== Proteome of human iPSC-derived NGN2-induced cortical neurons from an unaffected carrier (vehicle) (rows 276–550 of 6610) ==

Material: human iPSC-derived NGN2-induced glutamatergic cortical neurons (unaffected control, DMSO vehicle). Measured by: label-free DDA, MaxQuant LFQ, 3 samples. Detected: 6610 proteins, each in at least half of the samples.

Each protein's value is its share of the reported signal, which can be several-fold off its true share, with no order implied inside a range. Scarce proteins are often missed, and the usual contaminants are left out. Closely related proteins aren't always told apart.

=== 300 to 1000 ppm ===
- AARS1 (Alanine--tRNA ligase, cytoplasmic) [P49588]
- ACAA2 (3-ketoacyl-CoA thiolase, mitochondrial) [P42765]
- ACACA (Acetyl-CoA carboxylase 1) [Q13085]
- ACAT1 (Acetyl-CoA acetyltransferase, mitochondrial) [P24752]
- ACLY (ATP-citrate synthase) [P53396]
- ACO2 (Aconitate hydratase, mitochondrial) [Q99798]
- ACTR1A (Alpha-centractin) [P61163]
- ACTR2 (Actin-related protein 2) [P61160]
- ACTR3 (Actin-related protein 3) [P61158]
- ADD1 (Alpha-adducin) [P35611]
- AFDN (Afadin) [P55196]
- AKR1B1 (Aldo-keto reductase family 1 member B1) [P15121]
- AKR1C1 (Aldo-keto reductase family 1 member C1) [Q04828]
- ALDH2 (Aldehyde dehydrogenase, mitochondrial) [P05091]
- ALDH7A1 (Alpha-aminoadipic semialdehyde dehydrogenase) [P49419]
- ANP32A (Acidic leucine-rich nuclear phosphoprotein 32 family member A) [P39687]
- ANXA5 (Annexin A5) [P08758]
- ANXA6 (Annexin A6) [P08133]
- AP2B1 (AP-2 complex subunit beta) [P63010]
- APEX1 (DNA repair nuclease/redox regulator APEX1) [P27695]
- APMAP (Adipocyte plasma membrane-associated protein) [Q9HDC9]
- ARID2 (AT-rich interactive domain-containing protein 2) [Q68CP9]
- ARID3B (AT-rich interactive domain-containing protein 3B) [Q8IVW6]
- ARL8B (ADP-ribosylation factor-like protein 8B) [Q9NVJ2]
- ARPC2 (Actin-related protein 2/3 complex subunit 2) [O15144]
- ARPC3 (Actin-related protein 2/3 complex subunit 3) [O15145]
- ASAP1 (Arf-GAP with SH3 domain, ANK repeat and PH domain-containing protein 1) [Q9ULH1]
- ATOX1 (Copper transport protein ATOX1) [O00244]
- ATP2B1 (Plasma membrane calcium-transporting ATPase 1) [P20020]
- ATP5PF (ATP synthase peripheral stalk subunit F6, mitochondrial) [P18859]
- ATP5PO (ATP synthase peripheral stalk subunit OSCP, mitochondrial) [P48047]
- ATP6V1B2 (V-type proton ATPase subunit B, brain isoform) [P21281]
- ATP6V1G2 (V-type proton ATPase subunit G 2) [O95670]
- BCAP31 (B-cell receptor-associated protein 31) [P51572]
- BDNF (Neurotrophic factor BDNF precursor form) [P23560]
- BTF3L4 (Transcription factor BTF3 homolog 4) [Q96K17]
- CALU (Calumenin) [O43852]
- CAND1 (Cullin-associated NEDD8-dissociated protein 1) [Q86VP6]
- CAPZA1 (F-actin-capping protein subunit alpha-1) [P52907]
- CAPZA2 (F-actin-capping protein subunit alpha-2) [P47755]
- CAPZB (F-actin-capping protein subunit beta) [P47756]
- CEMIP2 (Cell surface hyaluronidase CEMIP2) [Q9UHN6]
- CLIP1 (CAP-Gly domain-containing linker protein 1) [P30622]
- CNDP2 (Cytosolic non-specific dipeptidase) [Q96KP4]
- CNOT1 (CCR4-NOT transcription complex subunit 1) [A5YKK6]
- CORO1C (Coronin-1C) [Q9ULV4]
- COX4I1 (Cytochrome c oxidase subunit 4 isoform 1, mitochondrial) [P13073]
- COX5A (Cytochrome c oxidase subunit 5A, mitochondrial) [P20674]
- CPSF7 (Cleavage and polyadenylation specificity factor subunit 7) [Q8N684]
- CRIP2 (Cysteine-rich protein 2) [P52943]
- CS (Citrate synthase, mitochondrial) [O75390]
- CTSB (Cathepsin B) [P07858]
- CTSD (Cathepsin D) [P07339]
- CUTA (Protein CutA) [O60888]
- CYB5B (Cytochrome b5 type B) [O43169]
- CYB5R3 (NADH-cytochrome b5 reductase 3) [P00387]
- CYCS (Cytochrome c) [P99999]
- DCLK1 (Serine/threonine-protein kinase DCLK1) [O15075]
- DDOST (Dolichyl-diphosphooligosaccharide--protein glycosyltransferase 48 kDa subunit) [P39656]
- DDX17 (Probable ATP-dependent RNA helicase DDX17) [Q92841]
- DDX39B (Spliceosome RNA helicase DDX39B) [Q13838]
- DDX5 (Probable ATP-dependent RNA helicase DDX5) [P17844]
- DDX6 (Probable ATP-dependent RNA helicase DDX6) [P26196]
- DHX9 (ATP-dependent RNA helicase A) [Q08211]
- DLAT (Dihydrolipoyllysine-residue acetyltransferase component of pyruvate dehydrogenase complex, mitochondrial) [P10515]
- DLD (Dihydrolipoyl dehydrogenase, mitochondrial) [P09622]
- DLST (Dihydrolipoyllysine-residue succinyltransferase component of 2-oxoglutarate dehydrogenase complex, mitochondrial) [P36957]
- DRG2 (Developmentally-regulated GTP-binding protein 2) [P55039]
- DYNLL1 (Dynein light chain 1, cytoplasmic) [P63167]
- DYNLRB1 (Dynein light chain roadblock-type 1) [Q9NP97]
- ECHS1 (Enoyl-CoA hydratase, mitochondrial) [P30084]
- EEF1B2 (Elongation factor 1-beta) [P24534]
- EPB41L3 (Band 4.1-like protein 3) [Q9Y2J2]
- ERH (Enhancer of rudimentary homolog) [P84090]
- ESD (S-formylglutathione hydrolase) [P10768]
- ETFA (Electron transfer flavoprotein subunit alpha, mitochondrial) [P13804]
- FARP1 (FERM, ARHGEF and pleckstrin domain-containing protein 1) [Q9Y4F1]
- FARSA (Phenylalanine--tRNA ligase alpha subunit) [Q9Y285]
- FASN (Fatty acid synthase) [P49327]
- FDPS (Farnesyl pyrophosphate synthase) [P14324]
- FKBP3 (Peptidyl-prolyl cis-trans isomerase FKBP3) [Q00688]
- FKBP4 (Peptidyl-prolyl cis-trans isomerase FKBP4) [Q02790]
- GANAB (Neutral alpha-glucosidase AB) [Q14697]
- GARS1 (Glycine--tRNA ligase) [P41250]
- GLRX (Glutaredoxin-1) [P35754]
- GLRX3 (Glutaredoxin-3) [O76003]
- GLUD1/GLUD2 (Glutamate dehydrogenase 1, mitochondrial) [P00367]
- GNB2 (Guanine nucleotide-binding protein G(I)/G(S)/G(T) subunit beta-2) [P62879]
- GOT1 (Aspartate aminotransferase, cytoplasmic) [P17174]
- GOT2 (Aspartate aminotransferase, mitochondrial) [P00505]
- GPC2 (Glypican-2) [Q8N158]
- HACD3 (Very-long-chain (3R)-3-hydroxyacyl-CoA dehydratase 3) [Q9P035]
- HDGFL2 (Hepatoma-derived growth factor-related protein 2) [Q7Z4V5]
- HMGB1/HMGB1P1 (High mobility group protein B1) [P09429]
- HMGB3 (High mobility group protein B3) [O15347]
- HMGN2 (Non-histone chromosomal protein HMG-17) [P05204]
- HNRNPA0 (Heterogeneous nuclear ribonucleoprotein A0) [Q13151]
- HNRNPDL (Heterogeneous nuclear ribonucleoprotein D-like) [O14979]
- HNRNPH1 (Heterogeneous nuclear ribonucleoprotein H) [P31943]
- HNRNPL (Heterogeneous nuclear ribonucleoprotein L) [P14866]
- HNRNPR (Heterogeneous nuclear ribonucleoprotein R) [O43390]
- HRAS (GTPase HRas) [P01112]
- HSD17B10 (3-hydroxyacyl-CoA dehydrogenase type-2) [Q99714]
- HSD17B12 (Very-long-chain 3-oxoacyl-CoA reductase) [Q53GQ0]
- HSP90AB2P (Putative heat shock protein HSP 90-beta 2) [Q58FF8]
- HSPA12A (Heat shock 70 kDa protein 12A) [O43301]
- HSPA4 (Heat shock 70 kDa protein 4) [P34932]
- IARS1 (Isoleucine--tRNA ligase, cytoplasmic) [P41252]
- IDH2 (Isocitrate dehydrogenase [NADP], mitochondrial) [P48735]
- IGF2BP1 (Insulin-like growth factor 2 mRNA-binding protein 1) [Q9NZI8]
- IGSF8 (Immunoglobulin superfamily member 8) [Q969P0]
- ILF2 (Interleukin enhancer-binding factor 2) [Q12905]
- ILF3 (Interleukin enhancer-binding factor 3) [Q12906]
- IMMT (MICOS complex subunit MIC60) [Q16891]
- INS/INS-IGF2 (Insulin) [P01308]
- IPO7 (Importin-7) [O95373]
- KLC1 (Kinesin light chain 1) [Q07866]
- L1CAM (Neural cell adhesion molecule L1) [P32004]
- LAMA1 (Laminin subunit alpha-1) [P25391]
- LAMC1 (Laminin subunit gamma-1) [P11047]
- LAMP1 (Lysosome-associated membrane glycoprotein 1) [P11279]
- LASP1 (LIM and SH3 domain protein 1) [Q14847]
- LCMT1 (Leucine carboxyl methyltransferase 1) [Q9UIC8]
- LRPPRC (Leucine-rich PPR motif-containing protein, mitochondrial) [P42704]
- LSM5 (U6 snRNA-associated Sm-like protein LSm5) [Q9Y4Y9]
- MACROH2A1 (Core histone macro-H2A.1) [O75367]
- MANF (Mesencephalic astrocyte-derived neurotrophic factor) [P55145]
- MAP1LC3A (Microtubule-associated protein 1 light chain 3 alpha) [Q9H492]
- MAPRE2 (Microtubule-associated protein RP/EB family member 2) [Q15555]
- MT-ATP6 (ATP synthase F(0) complex subunit a) [P00846]
- MT-CO2 (Cytochrome c oxidase subunit 2) [P00403]
- MTCH2 (Mitochondrial carrier homolog 2) [Q9Y6C9]
- MYH10 (Myosin-10) [P35580]
- MYH9 (Myosin-9) [P35579]
- MYL12B/MYL12A (Myosin regulatory light chain 12B) [O14950]
- NACA (Nascent polypeptide-associated complex subunit alpha, muscle-specific form) [E9PAV3]
- NAV1 (Neuron navigator 1) [Q8NEY1]
- NCL (Nucleolin) [P19338]
- NME1 (Nucleoside diphosphate kinase A) [P15531]
- NTM (Neurotrimin) [Q9P121]
- NUCKS1 (Nuclear ubiquitous casein and cyclin-dependent kinase substrate 1) [Q9H1E3]
- NUTF2 (Nuclear transport factor 2) [P61970]
- P2RX3 (P2X purinoceptor 3) [P56373]
- P4HB (Protein disulfide-isomerase) [P07237]
- PALM (Paralemmin-1) [O75781]
- PCMT1 (Protein-L-isoaspartate(D-aspartate) O-methyltransferase) [P22061]
- PDHB (Pyruvate dehydrogenase E1 component subunit beta, mitochondrial) [P11177]
- PDIA4 (Protein disulfide-isomerase A4) [P13667]
- PGLS (6-phosphogluconolactonase) [O95336]
- PGRMC1 (Membrane-associated progesterone receptor component 1) [O00264]
- PHPT1 (14 kDa phosphohistidine phosphatase) [Q9NRX4]
- PIGN (GPI ethanolamine phosphate transferase 1) [O95427]
- PPA1 (Inorganic pyrophosphatase) [Q15181]
- PPP1CB (Serine/threonine-protein phosphatase PP1-beta catalytic subunit) [P62140]
- PPP2CA (Serine/threonine-protein phosphatase 2A catalytic subunit alpha isoform) [P67775]
- PRDX6 (Peroxiredoxin-6) [P30041]
- PRMT1 (Protein arginine N-methyltransferase 1) [Q99873]
- PRMT8 (Protein arginine N-methyltransferase 8) [Q9NR22]
- PRRT2 (Proline-rich transmembrane protein 2) [Q7Z6L0]
- PSMA5 (Proteasome subunit alpha type-5) [P28066]
- PSMA6 (Proteasome subunit alpha type-6) [P60900]
- PSMA7 (Proteasome subunit alpha type-7) [O14818]
- PSMB6 (Proteasome subunit beta type-6) [P28072]
- PSMB7 (Proteasome subunit beta type-7) [Q99436]
- PYGB (Glycogen phosphorylase, brain form) [P11216]
- RAB10 (Ras-related protein Rab-10) [P61026]
- RAB11B (Ras-related protein Rab-11B) [Q15907]
- RAB14 (Ras-related protein Rab-14) [P61106]
- RAB2A (Ras-related protein Rab-2A) [P61019]
- RAB3D (Ras-related protein Rab-3D) [O95716]
- RAB5A (Ras-related protein Rab-5A) [P20339]
- RAB6B (Ras-related protein Rab-6B) [Q9NRW1]
- RAB7A (Ras-related protein Rab-7a) [P51149]
- RAC1/RAC2 (Ras-related C3 botulinum toxin substrate 1) [P63000]
- RACK1 (Small ribosomal subunit protein RACK1) [P63244]
- RAD23B (UV excision repair protein RAD23 homolog B) [P54727]
- RALA (Ras-related protein Ral-A) [P11233]
- RANBP1 (Ran-specific GTPase-activating protein) [P43487]
- RAP1GDS1 (Rap1 GTPase-GDP dissociation stimulator 1) [P52306]
- RBMX (RNA-binding motif protein, X chromosome) [P38159]
- RCN1 (Reticulocalbin-1) [Q15293]
- RCN2 (Reticulocalbin-2) [Q14257]
- REEP5 (Receptor expression-enhancing protein 5) [Q00765]
- RHOB (Rho-related GTP-binding protein RhoB) [P62745]
- RPL10A (Large ribosomal subunit protein uL1) [P62906]
- RPL12 (Large ribosomal subunit protein uL11) [P30050]
- RPL13 (Large ribosomal subunit protein eL13) [P26373]
- RPL14 (Large ribosomal subunit protein eL14) [P50914]
- RPL15 (Large ribosomal subunit protein eL15) [P61313]
- RPL17 (Large ribosomal subunit protein uL22) [P18621]
- RPL18 (Large ribosomal subunit protein eL18) [Q07020]
- RPL18A (Large ribosomal subunit protein eL20) [Q02543]
- RPL21 (Large ribosomal subunit protein eL21) [P46778]
- RPL22 (Large ribosomal subunit protein eL22) [P35268]
- RPL23 (Large ribosomal subunit protein uL14) [P62829]
- RPL28 (Large ribosomal subunit protein eL28) [P46779]
- RPL29 (Large ribosomal subunit protein eL29) [P47914]
- RPL3 (Large ribosomal subunit protein uL3) [P39023]
- RPL35 (Large ribosomal subunit protein uL29) [P42766]
- RPL38 (Large ribosomal subunit protein eL38) [P63173]
- RPL4 (Large ribosomal subunit protein uL4) [P36578]
- RPL5 (Large ribosomal subunit protein uL18) [P46777]
- RPL6 (Large ribosomal subunit protein eL6) [Q02878]
- RPN1 (Dolichyl-diphosphooligosaccharide--protein glycosyltransferase subunit 1) [P04843]
- RPN2 (Dolichyl-diphosphooligosaccharide--protein glycosyltransferase subunit 2) [P04844]
- RPS10 (Small ribosomal subunit protein eS10) [P46783]
- RPS11 (Small ribosomal subunit protein uS17) [P62280]
- RPS13 (Small ribosomal subunit protein uS15) [P62277]
- RPS14 (Small ribosomal subunit protein uS11) [P62263]
- RPS15A (Small ribosomal subunit protein uS8) [P62244]
- RPS16 (Small ribosomal subunit protein uS9) [P62249]
- RPS18 (Small ribosomal subunit protein uS13) [P62269]
- RPS19 (Small ribosomal subunit protein eS19) [P39019]
- RPS20 (Small ribosomal subunit protein uS10) [P60866]
- RPS25 (Small ribosomal subunit protein eS25) [P62851]
- RPS4X (Small ribosomal subunit protein eS4, X isoform) [P62701]
- RPS5 (Small ribosomal subunit protein uS7) [P46782]
- RPS9 (Small ribosomal subunit protein uS4) [P46781]
- RUFY3 (Protein RUFY3) [Q7L099]
- SARM1 (NAD(+) hydrolase SARM1) [Q6SZW1]
- SARS1 (Serine--tRNA ligase, cytoplasmic) [P49591]
- SCARB2 (Lysosome membrane protein 2) [Q14108]
- SCRN1 (Secernin-1) [Q12765]
- SEC61A1 (Protein transport protein Sec61 subunit alpha isoform 1) [P61619]
- SELENOI (Ethanolaminephosphotransferase 1) [Q9C0D9]
- SEPTIN3 (Neuronal-specific septin-3) [Q9UH03]
- SEPTIN5 (Septin-5) [Q99719]
- SERPINH1 (Serpin H1) [P50454]
- SH3BGRL (Adapter SH3BGRL) [O75368]
- SH3BGRL3 (SH3 domain-binding glutamic acid-rich-like protein 3) [Q9H299]
- SLC25A11 (Mitochondrial 2-oxoglutarate/malate carrier protein) [Q02978]
- SNAP91 (Clathrin coat assembly protein AP180) [O60641]
- SNRPD1 (Small nuclear ribonucleoprotein Sm D1) [P62314]
- SOD1 (Superoxide dismutase [Cu-Zn]) [P00441]
- SPTBN1 (Spectrin beta chain, non-erythrocytic 1) [Q01082]
- SRP14 (Signal recognition particle 14 kDa protein) [P37108]
- SRRM2 (Serine/arginine repetitive matrix protein 2) [Q9UQ35]
- SRSF1 (Serine/arginine-rich splicing factor 1) [Q07955]
- SRSF3 (Serine/arginine-rich splicing factor 3) [P84103]
- SSB (Lupus La protein) [P05455]
- SSBP1 (Single-stranded DNA-binding protein, mitochondrial) [Q04837]
- STIP1 (Stress-induced-phosphoprotein 1) [P31948]
- STXBP1 (Syntaxin-binding protein 1) [P61764]
- SYNCRIP (Heterogeneous nuclear ribonucleoprotein Q) [O60506]
- SYP (Synaptophysin) [P08247]
- SYT1 (Synaptotagmin-1) [P21579]
- TALDO1 (Transaldolase) [P37837]
- TARDBP (TAR DNA-binding protein 43) [Q13148]
- TBCA (Tubulin-specific chaperone A) [O75347]
- TICAM2/TMED7 (TIR domain-containing adapter molecule 2) [Q86XR7]
- TMED10 (Transmembrane emp24 domain-containing protein 10) [P49755]
- TMED2 (Transmembrane emp24 domain-containing protein 2) [Q15363]
- TMED9 (Transmembrane emp24 domain-containing protein 9) [Q9BVK6]
- TPM4 (Tropomyosin alpha-4 chain) [P67936]
- TPT1 (Translationally-controlled tumor protein) [P13693]
- TRAPPC8 (Trafficking protein particle complex subunit 8) [Q9Y2L5]
- TRIM28 (Transcription intermediary factor 1-beta) [Q13263]
- TSPAN14 (Tetraspanin-14) [Q8NG11]
- TTC13 (Tetratricopeptide repeat protein 13) [Q8NBP0]
- TUFM (Elongation factor Tu, mitochondrial) [P49411]
- U2AF1 (Splicing factor U2AF 35 kDa subunit) [Q01081]
- UBE2D2 (Ubiquitin-conjugating enzyme E2 D2) [P62837]
- UBE2I (SUMO-conjugating enzyme UBC9) [P63279]
- UFM1 (Ubiquitin-fold modifier 1) [P61960]
- UQCRC1 (Cytochrome b-c1 complex subunit 1, mitochondrial) [P31930]
- UQCRC2 (Cytochrome b-c1 complex subunit 2, mitochondrial) [P22695]
- USP5 (Ubiquitin carboxyl-terminal hydrolase 5) [P45974]
- VAMP2 (Vesicle-associated membrane protein 2) [P63027]
- VGF (Neurosecretory protein VGF) [O15240]
- VPS13B (Intermembrane lipid transfer protein VPS13B) [Q7Z7G8]
- VTA1 (Vacuolar protein sorting-associated protein VTA1 homolog) [Q9NP79]
- WDR1 (WD repeat-containing protein 1) [O75083]
- WDR37 (WD repeat-containing protein 37) [Q9Y2I8]
- XRCC5 (X-ray repair cross-complementing protein 5) [P13010]
- XRCC6 (X-ray repair cross-complementing protein 6) [P12956]